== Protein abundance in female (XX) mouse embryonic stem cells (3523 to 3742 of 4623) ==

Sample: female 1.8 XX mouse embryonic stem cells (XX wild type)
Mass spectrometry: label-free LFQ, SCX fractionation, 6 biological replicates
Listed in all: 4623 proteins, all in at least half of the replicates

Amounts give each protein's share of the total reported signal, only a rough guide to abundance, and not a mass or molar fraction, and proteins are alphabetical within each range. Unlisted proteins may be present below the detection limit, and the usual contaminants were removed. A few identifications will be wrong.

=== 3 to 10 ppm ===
Aak1; Aars2; Abitram; Abl2; Acyp1; Anapc2; Anxa2; Ap3s2; Arhgap32; Arhgap8; Arid4a; Aspm.
Atg16l1; Atp5if1; Atpaf1; Bles03; Brca1; Brd9; Cab39l; Cald1; Camsap1; Capg; Casc3; Castor1.
Ccdc43; Ccdc6; Cdc42bpb; Cecr2; Cemip2; Cep131; Cfap298; Chchd1; Chd1l; Chmp2b; Chtf18; Ciao1.
Cisd2; Coa6; Commd3; Commd6; Commd7; Cpt2; Cryz; Cst3; Cttnbp2nl; Ctu2; Daxx; Dctn5.
Ddx55; Def6; Dnttip1; Dock9; Drosha; Dtd2; Dyrk1a; Eif2ak2; Elp5; Elp6; Emc2; Endog.
Enpp3; Ep300; Epb41l5; Ephx1; Erlin1; Exoc8; Fam3c; Fam83d; Fastkd2; Fbxo5; Fgf4; Fhip2a.
Foxp4; Fstl1; Gap43; Gatd1; Gipc1; Gm10324; Gm6871; Gng2; Gon4l; Gosr2; Grk6; Grtp1.
Hacd3; Hax1; Heatr5b; Hltf; Hp1bp3; Htra2; Ibtk; Inppl1; Kdm2a; Kgd4; Kif14; Klc4.
Leng8; Lnpep; Macroh2a2; Maob; Map2k7; Map4k5; Mapk8; Mapkapk3; Med10; Med16; Med19; Med9.
Memo1; Mettl18; Mettl2; Mex3a; Mospd2; Mphosph6; Mrpl24; Mrpl54; Mrps28; Mtcl1; Mtif2; Mtmr9.
Mvk; Naa20; Nanp; Nbea; Ncdn; Ncoa5; Nectin2; Nptn; Nrbp1; Nsd2; Nt5dc1; Nuf2.
Obsl1; Paat; Pacs1; Pan3; Pcgf2; Pdcl; Pdrg1; Peg10; Pgpep1; Phaf1; Phf10; Pipox.
Plcb4; Plcd1; Poglut2; Pole4; Prdm2; Ptbp2; Ptges2; Ptp4a2/Ptp4a1; Ptrhd1; Purb; Uncharacterized protein FLJ45252 homolog (Q6PIU9); UPF0688 protein C1orf174 homolog (Q80WR5).
Ashwin (Q922M7); Rab11fip1; Rab27a; Rabep1; Rabgef1; Rbm33; Rbm38/Rbm24; Rhox2a; Romo1; Rragc; Rsbn1l; Rtel1.
Rtf2; Selenof; Sfrp1; Sh3glb1; Sirt6; Ska1; Skp2; Slain2; Smarcd2; Smtnl2; Sox2; Sp2.
Sptbn2; Srfbp1; Strip1; Stx5; Suds3; Syap1; Szrd1; Tacc2; Taco1; Tars2; Tbc1d10b; Tcf25.
Tmco1; Tmx2; Tnfrsf10b; Triap1; Txndc15; Tyw1; Uap1; Ube2f; Ubxn6; Ugp2; Ulk1; Uqcc1.
Urm1; Usp16; Usp37; Vps11; Vps16; Vps26b; Vps26c; Vps28; Vps35l; Wasl; Wfdc2; Wrnip1.
Xrcc4; Yrdc; Zfp217; Zic2.